**Homo sapiens PLEKHM3 – Pleckstrin homology domain-containing family M member 3**

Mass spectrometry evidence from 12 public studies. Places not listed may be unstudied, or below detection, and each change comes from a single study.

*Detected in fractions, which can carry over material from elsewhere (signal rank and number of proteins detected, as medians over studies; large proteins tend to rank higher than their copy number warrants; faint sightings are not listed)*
- A549 cells, late endosomes (Homo sapiens with Influenza A virus); #1700 of 7200 (1 study)

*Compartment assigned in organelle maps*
- nucleus (UniProt gives cytoplasm and Golgi); NCI-H1975 cells

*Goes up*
- 5 uM brequinar (7 days) vs DMSO, in human PaTu-8902 pancreatic cancer cells: 1.5-fold (n=3)

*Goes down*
- EBV infection (4 days) vs uninfected, in primary B cells isolated from human peripheral blood and cultured: 2.8-fold (n=3)
- EBV infection (7 days) vs uninfected, in primary B cells isolated from human peripheral blood and cultured: 2.3-fold (n=3)

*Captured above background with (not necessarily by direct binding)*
- miniTurbo-NEDD4-1 proximity labeling vs miniTurbo alone, in streptavidin pull-downs of biotinylated proteins from human T-REx Flp-In HEK293 cells expressing Flag-miniTurbo: 40-fold (n=2)
- PSMA4-miniTurbo pull-down vs miniTurbo-only control pull-down, both untreated, in streptavidin pull-downs of biotinylated proteins from human HEK293 (Flp-In T-REx) cells expressing PSMA4-miniTurbo vs streptavidin pull-downs of biotinylated proteins from human HEK293 (Flp-In T-REx) cells expressing miniTurbo alone: 3-fold (n=4)
- TurboID-TMEM192 vs cytosolic TurboID-NES, both after starvation and replenishment, in streptavidin pull-downs of biotinylated proteins from human Flp-In T-REx 293 cells expressing TurboID fusions: quantified only in TMEM192 replenished (n=3)

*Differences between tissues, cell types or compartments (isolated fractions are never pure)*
- late vs early endosomes, infected without amphotericin B, in Homo sapiens A549 cells: 2.1-fold higher (n=3)

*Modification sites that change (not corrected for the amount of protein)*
- K84 ubiquitylation (GlyGly on lysine) (Q6ZWE6): atrial fibrillation vs sinus rhythm, in left atrial appendage tissue of patients undergoing cardiac valve surgery: 2.8-fold higher (n=3)
- S132 phosphorylation (Q6ZWE6): 10% serum (10 min) vs untreated, in human DLD-1 cells: 1.7-fold higher (n=4)
- S132 phosphorylation (Q6ZWE6): cisplatin for 24 h vs untreated, V5 control cells, in human OVCAR5 ovarian cancer cells: quantified only in V5 cisplatin 24h (n=4)
- S132 phosphorylation (Q6ZWE6): 2 µM rosiglitazone vs solvent control, in differentiated human SGBS adipocytes at day 12: 1.6-fold lower (n=4)
- S152 phosphorylation (Q6ZWE6): 10% serum (10 min) vs untreated, in human DLD-1 cells: 12-fold lower (n=4)
- S152 phosphorylation (Q6ZWE6): copanlisib plus subasumstat (24 h) vs vehicle control (24 h), in human pancreatic ductal adenocarcinoma cells: 1.8-fold higher (n=3)
- S355 phosphorylation (Q6ZWE6): 10% serum (10 min) vs untreated, in human HepG2 cells: 2.6-fold lower (n=4)
- S489 phosphorylation (Q6ZWE6): 10% serum (10 min) vs untreated, in human cardiac myocytes (HCM) in culture: 1.7-fold lower (n=4)